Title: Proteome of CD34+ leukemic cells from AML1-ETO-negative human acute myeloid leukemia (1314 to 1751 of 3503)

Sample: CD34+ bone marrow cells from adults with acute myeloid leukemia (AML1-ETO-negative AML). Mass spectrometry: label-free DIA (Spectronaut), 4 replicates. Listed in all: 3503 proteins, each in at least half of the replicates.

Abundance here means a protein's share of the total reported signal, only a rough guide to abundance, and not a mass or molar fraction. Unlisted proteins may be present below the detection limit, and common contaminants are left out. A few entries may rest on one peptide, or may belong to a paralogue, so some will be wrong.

1314. PSMD12 – 26S proteasome non-ATPase regulatory subunit 12  120 ppm
1315. COPS4 – COP9 signalosome complex subunit 4  120 ppm
1316. FHL3 – Four and a half LIM domains protein 3  120 ppm
1317. YBX3 – Y-box-binding protein 3  120 ppm
1318. DR1 – Protein Dr1  120 ppm
1319. SPTB – Spectrin beta chain, erythrocytic  120 ppm
1320. POLR1C – DNA-directed RNA polymerases I and III subunit RPAC1  120 ppm
1321. RPA2 – Replication protein A 32 kDa subunit  120 ppm
1322. ADAR – Double-stranded RNA-specific adenosine deaminase  120 ppm
1323. RPS21 – Small ribosomal subunit protein eS21  120 ppm
1324. ZC3H11A – Zinc finger CCCH domain-containing protein 11A  120 ppm
1325. RSU1 – Ras suppressor protein 1  120 ppm
1326. DNAJB6 – DnaJ homolog subfamily B member 6  120 ppm
1327. G6PD – Glucose-6-phosphate 1-dehydrogenase  120 ppm
1328. NDUFB4 – NADH dehydrogenase [ubiquinone] 1 beta subcomplex subunit 4  120 ppm
1329. WDR12 – Ribosome biogenesis protein WDR12  120 ppm
1330. BOLA2 – BolA-like protein 2  120 ppm
1331. ATL3 – Atlastin-3  120 ppm
1332. MTCH2 – Mitochondrial carrier homolog 2  120 ppm
1333. ILKAP – Integrin-linked kinase-associated serine/threonine phosphatase 2C  120 ppm
1334. MAPK14 – Mitogen-activated protein kinase 14  120 ppm
1335. COPS5 – COP9 signalosome complex subunit 5  120 ppm
1336. ARHGAP17 – Rho GTPase-activating protein 17  120 ppm
1337. TNPO1 – Transportin-1  120 ppm
1338. EIF4E – Eukaryotic translation initiation factor 4E  120 ppm
1339. SART3 – Spliceosome associated factor 3, U4/U6 recycling protein  120 ppm
1340. CBX1 – Chromobox protein homolog 1  120 ppm
1341. RBM17 – Splicing factor 45  120 ppm
1342. SEC61A1 – Protein transport protein Sec61 subunit alpha isoform 1  120 ppm
1343. SRPRA – Signal recognition particle receptor subunit alpha  120 ppm
1344. MIF – Macrophage migration inhibitory factor  120 ppm
1345. MTX1 – Metaxin-1  120 ppm
1346. MTA1 – Metastasis-associated protein MTA1  120 ppm
1347. LYPLA1 – Acyl-protein thioesterase 1  120 ppm
1348. RAC1 – Ras-related C3 botulinum toxin substrate 1  120 ppm
1349. CD74 – HLA class II histocompatibility antigen gamma chain  120 ppm
1350. PPP1R14B – Protein phosphatase 1 regulatory subunit 14B  120 ppm
1351. NMT1 – Glycylpeptide N-tetradecanoyltransferase 1  120 ppm
1352. NUP35 – Nucleoporin NUP35  120 ppm
1353. EIF1AX – Eukaryotic translation initiation factor 1A, X-chromosomal  120 ppm
1354. ATOX1 – Copper transport protein ATOX1  120 ppm
1355. RNASEH2B – Ribonuclease H2 subunit B  120 ppm
1356. OXCT2 – Succinyl-CoA:3-ketoacid coenzyme A transferase 2, mitochondrial  120 ppm
1357. RUFY1 – RUN and FYVE domain-containing protein 1  120 ppm
1358. PSMD2 – 26S proteasome non-ATPase regulatory subunit 2  120 ppm
1359. RBBP7 – Histone-binding protein RBBP7  120 ppm
1360. ETNPPL – Ethanolamine-phosphate phospho-lyase  120 ppm
1361. GSTM1 – Glutathione S-transferase Mu 1  120 ppm
1362. RTTN – Rotatin  120 ppm
1363. CFAP100 – Cilia- and flagella-associated protein 100  120 ppm
1364. ARID1A – AT-rich interactive domain-containing protein 1A  120 ppm
1365. TOLLIP – Toll-interacting protein  120 ppm
1366. CELF1 – CUGBP Elav-like family member 1  120 ppm
1367. SLC25A5 – ADP/ATP translocase 2  120 ppm
1368. CD44 – CD44 antigen  120 ppm
1369. EIF2S3 – Eukaryotic translation initiation factor 2 subunit 3  120 ppm
1370. NSA2 – Ribosome biogenesis protein NSA2 homolog  120 ppm
1371. CRYZ – Quinone oxidoreductase  120 ppm
1372. ENOPH1 – Enolase-phosphatase E1  120 ppm
1373. RARS1 – Arginine--tRNA ligase, cytoplasmic  120 ppm
1374. EBNA1BP2 – Probable rRNA-processing protein EBP2  120 ppm
1375. MKI67 – Proliferation marker protein Ki-67  120 ppm
1376. U2AF1 – Splicing factor U2AF 35 kDa subunit  120 ppm
1377. RBM15 – RNA-binding protein 15  120 ppm
1378. NECAP2 – Adaptin ear-binding coat-associated protein 2  120 ppm
1379. BDH1 – D-beta-hydroxybutyrate dehydrogenase, mitochondrial  120 ppm
1380. HSDL2 – Hydroxysteroid dehydrogenase-like protein 2  120 ppm
1381. DYNLL1 – Dynein light chain 1, cytoplasmic  120 ppm
1382. EZR – Ezrin  120 ppm
1383. AFG3L2 – Mitochondrial inner membrane m-AAA protease component AFG3L2  120 ppm
1384. UBLCP1 – Ubiquitin-like domain-containing CTD phosphatase 1  120 ppm
1385. NCOA5 – Nuclear receptor coactivator 5  120 ppm
1386. CNN2 – Calponin-2  120 ppm
1387. PMPCB – Mitochondrial-processing peptidase subunit beta  120 ppm
1388. SERPINB8 – Serpin B8  120 ppm
1389. LPCAT2 – Lysophosphatidylcholine acyltransferase 2  120 ppm
1390. RAVER1 – Ribonucleoprotein PTB-binding 1  120 ppm
1391. KTN1 – Kinectin  120 ppm
1392. HSD17B11 – Estradiol 17-beta-dehydrogenase 11  120 ppm
1393. GTPBP4 – GTP-binding protein 4  120 ppm
1394. TAF15 – TATA-binding protein-associated factor 2N  120 ppm
1395. TOMM70 – Mitochondrial import receptor subunit TOM70  120 ppm
1396. DDX23 – Probable ATP-dependent RNA helicase DDX23  120 ppm
1397. UBQLN1 – Ubiquilin-1  120 ppm
1398. BRD4 – Bromodomain-containing protein 4  120 ppm
1399. NDUFS5 – NADH dehydrogenase [ubiquinone] iron-sulfur protein 5  120 ppm
1400. USP39 – Ubiquitin carboxyl-terminal hydrolase 39  120 ppm
1401. NDUFA8 – NADH dehydrogenase [ubiquinone] 1 alpha subcomplex subunit 8  120 ppm
1402. METAP2 – Methionine aminopeptidase 2  120 ppm
1403. RBM26 – RNA-binding protein 26  120 ppm
1404. NAGK – N-acetyl-D-glucosamine kinase  120 ppm
1405. CMPK1 – UMP-CMP kinase  120 ppm
1406. TIAL1 – Nucleolysin TIAR  110 ppm
1407. PSMB3 – Proteasome subunit beta type-3  110 ppm
1408. PGAM5 – Serine/threonine-protein phosphatase PGAM5, mitochondrial  110 ppm
1409. RSL1D1 – Ribosomal L1 domain-containing protein 1  110 ppm
1410. HMGN3 – High mobility group nucleosome-binding domain-containing protein 3  110 ppm
1411. MECP2 – Methyl-CpG-binding protein 2  110 ppm
1412. NFYC – Nuclear transcription factor Y subunit gamma  110 ppm
1413. POLR2A – DNA-directed RNA polymerase II subunit RPB1  110 ppm
1414. AP1M1 – AP-1 complex subunit mu-1  110 ppm
1415. LAMP2 – Lysosome-associated membrane glycoprotein 2  110 ppm
1416. GORASP2 – Golgi reassembly-stacking protein 2  110 ppm
1417. DNAJA1 – DnaJ homolog subfamily A member 1  110 ppm
1418. SNRNP40 – U5 small nuclear ribonucleoprotein 40 kDa protein  110 ppm
1419. ZFR – Zinc finger RNA-binding protein  110 ppm
1420. SKIC8 – Superkiller complex protein 8  110 ppm
1421. CHAMP1 – Chromosome alignment-maintaining phosphoprotein 1  110 ppm
1422. RPL36A – Large ribosomal subunit protein eL42  110 ppm
1423. PSMD5 – 26S proteasome non-ATPase regulatory subunit 5  110 ppm
1424. NFYB – Nuclear transcription factor Y subunit beta  110 ppm
1425. ISCA2 – Iron-sulfur cluster assembly 2 homolog, mitochondrial  110 ppm
1426. IDH3B – Isocitrate dehydrogenase [NAD] subunit beta, mitochondrial  110 ppm
1427. NCKAP1L – Nck-associated protein 1-like  110 ppm
1428. HM13 – Signal peptide peptidase  110 ppm
1429. TXNRD1 – Thioredoxin reductase 1, cytoplasmic  110 ppm
1430. MYO18B – Unconventional myosin-XVIIIb  110 ppm
1431. PCYT1A – Choline-phosphate cytidylyltransferase A  110 ppm
1432. CHMP4B – Charged multivesicular body protein 4b  110 ppm
1433. HMGCL – Hydroxymethylglutaryl-CoA lyase, mitochondrial  110 ppm
1434. HSPB1 – Heat shock protein beta-1  110 ppm
1435. TRMT10C – tRNA methyltransferase 10 homolog C  110 ppm
1436. DNM1L – Dynamin-1-like protein  110 ppm
1437. FIG4 – Polyphosphoinositide phosphatase  110 ppm
1438. CD63 – CD63 antigen  110 ppm
1439. GLIPR2 – Golgi-associated plant pathogenesis-related protein 1  110 ppm
1440. RAB27A – Ras-related protein Rab-27A  110 ppm
1441. PAFAH1B3 – Platelet-activating factor acetylhydrolase IB subunit alpha1  110 ppm
1442. RABL6 – Rab-like protein 6  110 ppm
1443. PLCB2 – 1-phosphatidylinositol 4,5-bisphosphate phosphodiesterase beta-2  110 ppm
1444. WASHC2A – WASH complex subunit 2A  110 ppm
1445. CORO1C – Coronin-1C  110 ppm
1446. NUP107 – Nuclear pore complex protein Nup107  110 ppm
1447. SNRPA – U1 small nuclear ribonucleoprotein A  110 ppm
1448. PSMB10 – Proteasome subunit beta type-10  110 ppm
1449. TRIM22 – E3 ubiquitin-protein ligase TRIM22  110 ppm
1450. NUP214 – Nuclear pore complex protein Nup214  110 ppm
1451. MRPL54 – Large ribosomal subunit protein mL54  110 ppm
1452. TSNAX – Translin-associated protein X  110 ppm
1453. RPAP3 – RNA polymerase II-associated protein 3  110 ppm
1454. ABHD10 – Palmitoyl-protein thioesterase ABHD10, mitochondrial  110 ppm
1455. CKAP5 – Cytoskeleton-associated protein 5  110 ppm
1456. LIMS1 – LIM and senescent cell antigen-like-containing domain protein 1  110 ppm
1457. FARSA – Phenylalanine--tRNA ligase alpha subunit  110 ppm
1458. NDRG1 – Protein NDRG1  110 ppm
1459. PLEK – Pleckstrin  110 ppm
1460. DNAJA4 – DnaJ homolog subfamily A member 4  110 ppm
1461. FNBP1 – Formin-binding protein 1  110 ppm
1462. S100B – Protein S100-B  110 ppm, found in 3 of 4
1463. SMARCC2 – SWI/SNF complex subunit SMARCC2  110 ppm
1464. DHX37 – Probable ATP-dependent RNA helicase DHX37  110 ppm
1465. DDX19A – ATP-dependent RNA helicase DDX19A  110 ppm
1466. PEPD – Xaa-Pro dipeptidase  110 ppm
1467. OGT – UDP-N-acetylglucosamine--peptide N-acetylglucosaminyltransferase 110 kDa subunit  110 ppm
1468. RAB32 – Ras-related protein Rab-32  110 ppm
1469. FOXK1 – Forkhead box protein K1  110 ppm
1470. ABCF1 – ATP-binding cassette sub-family F member 1  110 ppm
1471. ITPA – Inosine triphosphate pyrophosphatase  110 ppm
1472. NDUFB6 – NADH dehydrogenase [ubiquinone] 1 beta subcomplex subunit 6  110 ppm
1473. MRPS22 – Small ribosomal subunit protein mS22  110 ppm
1474. IFI35 – Interferon-induced 35 kDa protein  110 ppm
1475. IL18 – Interleukin-18  110 ppm
1476. SUPT20H – Transcription factor SPT20 homolog  110 ppm
1477. HIBCH – 3-hydroxyisobutyryl-CoA hydrolase, mitochondrial  110 ppm
1478. DDX18 – ATP-dependent RNA helicase DDX18  110 ppm
1479. METTL3 – N(6)-adenosine-methyltransferase catalytic subunit METTL3  110 ppm
1480. PSMC4 – 26S proteasome regulatory subunit 6B  110 ppm
1481. PRPS1 – Ribose-phosphate pyrophosphokinase 1  110 ppm
1482. TACC3 – Transforming acidic coiled-coil-containing protein 3  110 ppm
1483. MANBA – Beta-mannosidase  110 ppm
1484. ACTA1 – Actin, alpha skeletal muscle  110 ppm
1485. TBC1D5 – TBC1 domain family member 5  110 ppm
1486. LUC7L3 – Luc7-like protein 3  110 ppm
1487. KCNAB2 – Voltage-gated potassium channel subunit beta-2  110 ppm
1488. COPS2 – COP9 signalosome complex subunit 2  110 ppm
1489. RRAGC – Ras-related GTP-binding protein C  110 ppm
1490. PRPF3 – U4/U6 small nuclear ribonucleoprotein Prp3  110 ppm
1491. WDR70 – WD repeat-containing protein 70  110 ppm
1492. NACC1 – Nucleus accumbens-associated protein 1  110 ppm
1493. AP3B1 – AP-3 complex subunit beta-1  110 ppm
1494. AIP – AH receptor-interacting protein  110 ppm
1495. FAM136A – Protein FAM136A  110 ppm
1496. SH3GLB1 – Endophilin-B1  110 ppm
1497. COA6 – Cytochrome c oxidase assembly factor 6 homolog  110 ppm
1498. GGCT – Gamma-glutamylcyclotransferase  110 ppm
1499. NME1 – Nucleoside diphosphate kinase A  110 ppm
1500. CPNE2 – Copine-2  110 ppm
1501. CTNNBL1 – Beta-catenin-like protein 1  110 ppm
1502. TMED4 – Transmembrane emp24 domain-containing protein 4  110 ppm
1503. GABPA – GA-binding protein alpha chain  110 ppm
1504. NHP2 – H/ACA ribonucleoprotein complex subunit 2  110 ppm
1505. EXOSC10 – Exosome complex component 10  110 ppm
1506. ADK – Adenosine kinase  110 ppm
1507. PHGDH – D-3-phosphoglycerate dehydrogenase  110 ppm
1508. CAD – Multifunctional protein CAD  110 ppm
1509. MCCC2 – Methylcrotonoyl-CoA carboxylase beta chain, mitochondrial  100 ppm
1510. ACAT2 – Acetyl-CoA acetyltransferase, cytosolic  100 ppm
1511. HDLBP – Vigilin  100 ppm
1512. EIF4B – Eukaryotic translation initiation factor 4B  100 ppm
1513. PSMD11 – 26S proteasome non-ATPase regulatory subunit 11  100 ppm
1514. CAPNS1 – Calpain small subunit 1  100 ppm
1515. IGLC7/IGLL5/IGLC6/… – Immunoglobulin lambda constant 7  100 ppm
1516. SRP54 – Signal recognition particle subunit SRP54  100 ppm
1517. ZNF326 – DBIRD complex subunit ZNF326  100 ppm
1518. HLA-C – HLA class I histocompatibility antigen, C alpha chain  100 ppm
1519. NDUFAB1 – Acyl carrier protein, mitochondrial  100 ppm
1520. RRP12 – RRP12-like protein  100 ppm
1521. SAR1A – Small COPII coat GTPase SAR1A  100 ppm
1522. ACAP1 – Arf-GAP with coiled-coil, ANK repeat and PH domain-containing protein 1  100 ppm
1523. SLK – STE20-like serine/threonine-protein kinase  100 ppm
1524. HAT1 – Histone acetyltransferase type B catalytic subunit  100 ppm
1525. RBM22 – Pre-mRNA-splicing factor RBM22  100 ppm
1526. CDKN2AIP – CDKN2A-interacting protein  100 ppm
1527. DMAP1 – DNA methyltransferase 1-associated protein 1  100 ppm
1528. TBCB – Tubulin-folding cofactor B  100 ppm
1529. MRRF – Ribosome-recycling factor, mitochondrial  100 ppm
1530. COQ8A – Atypical kinase COQ8A, mitochondrial  100 ppm
1531. UBASH3B – Ubiquitin-associated and SH3 domain-containing protein B  100 ppm
1532. ALDH5A1 – Succinate-semialdehyde dehydrogenase, mitochondrial  100 ppm
1533. FAU – Ubiquitin-like FUBI-ribosomal protein eS30 fusion protein  100 ppm
1534. ATG3 – Ubiquitin-like-conjugating enzyme ATG3  100 ppm
1535. COX6B1 – Cytochrome c oxidase subunit 6B1  100 ppm
1536. IMPA1 – Inositol monophosphatase 1  100 ppm
1537. ABI1 – Abl interactor 1  100 ppm
1538. SUPT5H – Transcription elongation factor SPT5  100 ppm
1539. SNX17 – Sorting nexin-17  100 ppm
1540. LRRFIP2 – Leucine-rich repeat flightless-interacting protein 2  100 ppm
1541. FXR1 – RNA-binding protein FXR1  100 ppm
1542. ARF5 – ADP-ribosylation factor 5  100 ppm
1543. NUCB1 – Nucleobindin-1  100 ppm
1544. DDX24 – ATP-dependent RNA helicase DDX24  100 ppm
1545. MSH2 – DNA mismatch repair protein Msh2  100 ppm
1546. DBT – Lipoamide acyltransferase component of branched-chain alpha-keto acid dehydrogenase complex, mitochondrial  100 ppm
1547. PAF1 – RNA polymerase II-associated factor 1 homolog  100 ppm
1548. MSH6 – DNA mismatch repair protein Msh6  100 ppm
1549. COASY – Bifunctional coenzyme A synthase  100 ppm
1550. CLPP – ATP-dependent Clp protease proteolytic subunit, mitochondrial  100 ppm
1551. MAP7 – Ensconsin  100 ppm, found in 3 of 4
1552. JAGN1 – Protein jagunal homolog 1  100 ppm
1553. FDPS – Farnesyl pyrophosphate synthase  100 ppm
1554. SMC3 – Structural maintenance of chromosomes protein 3  100 ppm
1555. TRIM34 – E3 ubiquitin-protein ligase TRIM34  100 ppm, found in 3 of 4
1556. ISY1 – Pre-mRNA-splicing factor ISY1 homolog  100 ppm
1557. ZNF148 – Zinc finger protein 148  100 ppm
1558. FIP1L1 – Pre-mRNA 3'-end-processing factor FIP1  100 ppm
1559. EIF2A – Eukaryotic translation initiation factor 2A  100 ppm
1560. SLIRP – SRA stem-loop-interacting RNA-binding protein, mitochondrial  100 ppm
1561. NDUFA9 – NADH dehydrogenase [ubiquinone] 1 alpha subcomplex subunit 9, mitochondrial  100 ppm
1562. UFD1 – Ubiquitin recognition factor in ER-associated degradation protein 1  100 ppm
1563. NDUFAF2 – NADH dehydrogenase [ubiquinone] 1 alpha subcomplex assembly factor 2  100 ppm
1564. PPP2R5E – Serine/threonine-protein phosphatase 2A 56 kDa regulatory subunit epsilon isoform  100 ppm, found in 3 of 4
1565. NENF – Neudesin  100 ppm
1566. DENR – Density-regulated protein  100 ppm
1567. CYFIP1 – Cytoplasmic FMR1-interacting protein 1  100 ppm
1568. PRMT5 – Protein arginine N-methyltransferase 5  100 ppm
1569. GSDMD – Gasdermin-D  100 ppm
1570. PLEKHO2 – Pleckstrin homology domain-containing family O member 2  100 ppm
1571. VAC14 – Protein VAC14 homolog  100 ppm
1572. CNOT3 – CCR4-NOT transcription complex subunit 3  100 ppm
1573. ATP2A1 – Sarcoplasmic/endoplasmic reticulum calcium ATPase 1  99 ppm
1574. AP2S1 – AP-2 complex subunit sigma  99 ppm
1575. CFDP1 – Craniofacial development protein 1  99 ppm
1576. RPL35 – Large ribosomal subunit protein uL29  99 ppm
1577. HACD3 – Very-long-chain (3R)-3-hydroxyacyl-CoA dehydratase 3  99 ppm
1578. LARP7 – La-related protein 7  99 ppm
1579. EIF3J – Eukaryotic translation initiation factor 3 subunit J  99 ppm
1580. NBN – Nibrin  99 ppm
1581. ILK – Scaffold protein ILK  98 ppm
1582. NDUFA2 – NADH dehydrogenase [ubiquinone] 1 alpha subcomplex subunit 2  98 ppm
1583. MIX23 – Protein MIX23  98 ppm
1584. PDCD10 – Programmed cell death protein 10  98 ppm
1585. DNPEP – Aspartyl aminopeptidase  98 ppm
1586. KDM1A – Lysine-specific histone demethylase 1A  98 ppm
1587. CSRP1 – Cysteine and glycine-rich protein 1  98 ppm
1588. ARHGAP45 – Rho GTPase-activating protein 45  98 ppm
1589. TMX3 – Protein disulfide-isomerase TMX3  97 ppm
1590. EMC7 – Endoplasmic reticulum membrane protein complex subunit 7  97 ppm
1591. PCNP – PEST proteolytic signal-containing nuclear protein  97 ppm
1592. CPT2 – Carnitine O-palmitoyltransferase 2, mitochondrial  97 ppm
1593. MYDGF – Myeloid-derived growth factor  97 ppm
1594. NCBP2 – Nuclear cap-binding protein subunit 2  97 ppm
1595. NDUFC2 – NADH dehydrogenase [ubiquinone] 1 subunit C2  97 ppm
1596. SUN2 – SUN domain-containing protein 2  97 ppm
1597. EIF3M – Eukaryotic translation initiation factor 3 subunit M  97 ppm
1598. MYCBP – c-Myc-binding protein  97 ppm
1599. MORC3 – MORC family CW-type zinc finger protein 3  97 ppm
1600. CAST – Calpastatin  97 ppm
1601. AGO2 – Protein argonaute-2  97 ppm
1602. CHIC2 – Cysteine-rich hydrophobic domain-containing protein 2  97 ppm
1603. NOP10 – H/ACA ribonucleoprotein complex subunit 3  97 ppm
1604. PBRM1 – Protein polybromo-1  97 ppm
1605. TYROBP – TYRO protein tyrosine kinase-binding protein  97 ppm
1606. VAMP3 – Vesicle-associated membrane protein 3  97 ppm
1607. TWF2 – Twinfilin-2  96 ppm
1608. ALDH7A1 – Alpha-aminoadipic semialdehyde dehydrogenase  96 ppm
1609. XRCC1 – DNA repair protein XRCC1  96 ppm
1610. SNX6 – Sorting nexin-6  96 ppm
1611. POLR1D – DNA-directed RNA polymerases I and III subunit RPAC2  96 ppm
1612. DAP – Death-associated protein 1  96 ppm
1613. LCP2 – Lymphocyte cytosolic protein 2  96 ppm
1614. SLC39A11 – Zinc transporter ZIP11  96 ppm
1615. PPP3CA – Protein phosphatase 3 catalytic subunit alpha  96 ppm
1616. NUP153 – Nuclear pore complex protein Nup153  95 ppm
1617. SUGP2 – SURP and G-patch domain-containing protein 2  95 ppm
1618. SMARCD2 – SWI/SNF-related matrix-associated actin-dependent regulator of chromatin subfamily D member 2  95 ppm
1619. MCCC1 – Methylcrotonoyl-CoA carboxylase subunit alpha, mitochondrial  95 ppm
1620. CCDC6 – Coiled-coil domain-containing protein 6  95 ppm
1621. CSTF3 – Cleavage stimulation factor subunit 3  95 ppm
1622. ADPRS – ADP-ribosylhydrolase ARH3  95 ppm
1623. NUDCD2 – NudC domain-containing protein 2  95 ppm
1624. SFXN2 – Sideroflexin-2  95 ppm
1625. PRKCD – Protein kinase C delta type  95 ppm
1626. CPVL – Probable serine carboxypeptidase CPVL  95 ppm
1627. SART1 – U4/U6.U5 tri-snRNP-associated protein 1  95 ppm
1628. CBFB – Core-binding factor subunit beta  95 ppm
1629. MAGT1 – Dolichyl-diphosphooligosaccharide--protein glycosyltransferase subunit MAGT1  95 ppm
1630. ERO1A – ERO1-like protein alpha  94 ppm
1631. ACOT13 – Acyl-coenzyme A thioesterase 13  94 ppm
1632. GLRX5 – Glutaredoxin-related protein 5, mitochondrial  94 ppm
1633. TRNT1 – CCA tRNA nucleotidyltransferase 1, mitochondrial  94 ppm
1634. PTDSS1 – Phosphatidylserine synthase 1  94 ppm
1635. EIF4A2 – Eukaryotic initiation factor 4A-II  94 ppm
1636. NUP133 – Nuclear pore complex protein Nup133  94 ppm
1637. PLRG1 – Pleiotropic regulator 1  94 ppm
1638. ENY2 – Transcription and mRNA export factor ENY2  94 ppm
1639. RAB1A – Ras-related protein Rab-1A  94 ppm
1640. HEATR1 – HEAT repeat-containing protein 1  93 ppm
1641. LSM3 – U6 snRNA-associated Sm-like protein LSm3  93 ppm
1642. MPI – Mannose-6-phosphate isomerase  93 ppm
1643. RRP9 – U3 small nucleolar RNA-interacting protein 2  93 ppm
1644. GLRX – Glutaredoxin-1  93 ppm
1645. HINT2 – Adenosine 5'-monophosphoramidase HINT2  93 ppm
1646. SRSF10 – Serine/arginine-rich splicing factor 10  92 ppm
1647. ELOVL1 – Very long chain fatty acid elongase 1  92 ppm
1648. PRKAR2A – cAMP-dependent protein kinase type II-alpha regulatory subunit  92 ppm
1649. PCCA – Propionyl-CoA carboxylase alpha chain, mitochondrial  92 ppm
1650. NARS2 – Asparaginyl-tRNA synthetase  92 ppm
1651. VAPB – Vesicle-associated membrane protein-associated protein B/C  92 ppm
1652. ACO1 – Cytoplasmic aconitate hydratase  92 ppm
1653. PTPN11 – Tyrosine-protein phosphatase non-receptor type 11  92 ppm
1654. SUMO2 – Small ubiquitin-related modifier 2  92 ppm
1655. CNP – 2',3'-cyclic-nucleotide 3'-phosphodiesterase  92 ppm
1656. LUZP2 – Leucine zipper protein 2  92 ppm
1657. EIF3L – Eukaryotic translation initiation factor 3 subunit L  92 ppm
1658. PPID – Peptidyl-prolyl cis-trans isomerase D  92 ppm
1659. COPB2 – Coatomer subunit beta'  91 ppm
1660. ITGAE – Integrin alpha-E  91 ppm
1661. RCOR1 – REST corepressor 1  91 ppm
1662. RIDA – 2-iminobutanoate/2-iminopropanoate deaminase  91 ppm
1663. AAMDC – Mth938 domain-containing protein  91 ppm
1664. BCKDHA – 2-oxoisovalerate dehydrogenase subunit alpha, mitochondrial  91 ppm
1665. SFXN1 – Sideroflexin-1  91 ppm
1666. OGFR – Opioid growth factor receptor  91 ppm
1667. TBL1XR1 – F-box-like/WD repeat-containing protein TBL1XR1  91 ppm
1668. ACAA1 – 3-ketoacyl-CoA thiolase, peroxisomal  91 ppm
1669. NUP62 – Nuclear pore glycoprotein p62  91 ppm
1670. GDI1 – Rab GDP dissociation inhibitor alpha  91 ppm
1671. VBP1 – Prefoldin subunit 3  91 ppm
1672. MAN2B1 – Lysosomal alpha-mannosidase  91 ppm
1673. PPP1R9B – Neurabin-2  91 ppm
1674. CSNK2B – Casein kinase II subunit beta  91 ppm
1675. AP1S2 – AP-1 complex subunit sigma-2  90 ppm
1676. EMC2 – ER membrane protein complex subunit 2  90 ppm
1677. UBE2D3/UBE2D2 – Ubiquitin-conjugating enzyme E2 D3  90 ppm, found in 3 of 4
1678. BSG – Basigin  90 ppm
1679. PPP1CB – Serine/threonine-protein phosphatase PP1-beta catalytic subunit  90 ppm
1680. ELOB – Elongin-B  90 ppm
1681. TECR – Very-long-chain enoyl-CoA reductase  90 ppm
1682. IKBKG – NF-kappa-B essential modulator  90 ppm
1683. WTAP – Pre-mRNA-splicing regulator WTAP  90 ppm
1684. SPTLC1 – Serine palmitoyltransferase 1  90 ppm
1685. PPIF – Peptidyl-prolyl cis-trans isomerase F, mitochondrial  90 ppm
1686. TMEM14C – Transmembrane protein 14C  90 ppm
1687. C11orf68 – UPF0696 protein C11orf68  90 ppm
1688. AGFG1 – Arf-GAP domain and FG repeat-containing protein 1  89 ppm
1689. TUBG1 – Tubulin gamma-1 chain  89 ppm
1690. POLR2I – DNA-directed RNA polymerase II subunit RPB9  89 ppm
1691. LSM14B – Protein LSM14 homolog B  89 ppm
1692. UCHL3 – Ubiquitin carboxyl-terminal hydrolase isozyme L3  89 ppm
1693. MTREX – Exosome RNA helicase MTR4  89 ppm
1694. STAG2 – Cohesin subunit SA-2  89 ppm
1695. RPS14 – Small ribosomal subunit protein uS11  89 ppm
1696. CLPB – Mitochondrial disaggregase  89 ppm
1697. PWWP2A – PWWP domain-containing protein 2A  89 ppm
1698. ACTR1B – Beta-centractin  89 ppm
1699. AHCTF1 – Protein ELYS  89 ppm
1700. PPP3R1 – Calcineurin subunit B type 1  89 ppm
1701. RECQL – ATP-dependent DNA helicase Q1  89 ppm
1702. RRP1B – Ribosomal RNA processing protein 1 homolog B  89 ppm
1703. HBA1 – Hemoglobin subunit alpha  89 ppm
1704. TXN2 – Thioredoxin, mitochondrial  89 ppm
1705. ZNF22 – Zinc finger protein 22  88 ppm
1706. GADD45GIP1 – Large ribosomal subunit protein mL64  88 ppm
1707. LIPA – Lysosomal acid lipase/cholesteryl ester hydrolase  88 ppm
1708. SLTM – SAFB-like transcription modulator  88 ppm
1709. CHID1 – Chitinase domain-containing protein 1  88 ppm
1710. GCLC – Glutamate--cysteine ligase catalytic subunit  88 ppm
1711. NUP155 – Nuclear pore complex protein Nup155  88 ppm
1712. RMDN1 – Regulator of microtubule dynamics protein 1  88 ppm
1713. CSNK2A2 – Casein kinase II subunit alpha'  88 ppm
1714. SNAP29 – Synaptosomal-associated protein 29  88 ppm
1715. SP100 – Nuclear autoantigen Sp-100  88 ppm
1716. DIDO1 – Death-inducer obliterator 1  88 ppm
1717. TERF2IP – Telomeric repeat-binding factor 2-interacting protein 1  88 ppm
1718. ITIH2 – Inter-alpha-trypsin inhibitor heavy chain H2  88 ppm
1719. NFKB1 – Nuclear factor NF-kappa-B p105 subunit  87 ppm
1720. ZC3H4 – Zinc finger CCCH domain-containing protein 4  87 ppm
1721. SUPT4H1 – Transcription elongation factor SPT4  87 ppm
1722. GYG1 – Glycogenin-1  87 ppm
1723. MTCH1 – Mitochondrial carrier homolog 1  87 ppm
1724. UFM1 – Ubiquitin-fold modifier 1  87 ppm
1725. RBM4B – RNA-binding protein 4B  87 ppm
1726. SAP30BP – SAP30-binding protein  87 ppm
1727. GON7 – EKC/KEOPS complex subunit GON7  87 ppm
1728. STRN – Striatin  87 ppm
1729. CD2AP – CD2-associated protein  87 ppm
1730. GTF2F1 – General transcription factor IIF subunit 1  87 ppm
1731. SERPINH1 – Serpin H1  87 ppm
1732. MRPS18B – Small ribosomal subunit protein mS40  87 ppm
1733. EPDR1 – Mammalian ependymin-related protein 1  87 ppm
1734. MRPS31 – Small ribosomal subunit protein mS31  87 ppm
1735. HEBP1 – Heme-binding protein 1  87 ppm
1736. LIMD2 – LIM domain-containing protein 2  86 ppm
1737. PPP1R18 – Phostensin  86 ppm
1738. MRPL49 – Large ribosomal subunit protein mL49  86 ppm
1739. SMCHD1 – Structural maintenance of chromosomes flexible hinge domain-containing protein 1  86 ppm
1740. CTSA – Lysosomal protective protein  86 ppm
1741. NOC2L – Nucleolar complex protein 2 homolog  86 ppm
1742. C11orf98 – Uncharacterized protein C11orf98  86 ppm
1743. MMUT – Methylmalonyl-CoA mutase, mitochondrial  86 ppm
1744. CISD1 – CDGSH iron-sulfur domain-containing protein 1  86 ppm
1745. RHOT1 – Mitochondrial Rho GTPase 1  86 ppm
1746. CSTF2T – Cleavage stimulation factor subunit 2 tau variant  86 ppm
1747. AP2A1 – AP-2 complex subunit alpha-1  86 ppm
1748. PPP1CC – Serine/threonine-protein phosphatase PP1-gamma catalytic subunit  86 ppm
1749. ANXA8/ANXA8L1 – Annexin A8  85 ppm
1750. SNX12 – Sorting nexin-12  85 ppm
1751. CLIC4 – Chloride intracellular channel protein 4  85 ppm